# Uncharacterized protein (A0A1D5PSB4), Gallus gallus

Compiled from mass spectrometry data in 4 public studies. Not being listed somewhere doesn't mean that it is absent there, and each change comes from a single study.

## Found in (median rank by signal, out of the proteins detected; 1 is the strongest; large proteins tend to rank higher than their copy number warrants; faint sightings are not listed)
  DT40 cells | rank 520 of 6100 (1 study)
  bursa of Fabricius (Gallus gallus with Reticuloendotheliosis virus) | rank 860 of 5600 (1 study)
  midbrain | rank 2000 of 5800 (1 study)
  chondrogenic micromass culture | rank 2300 of 5900 (1 study)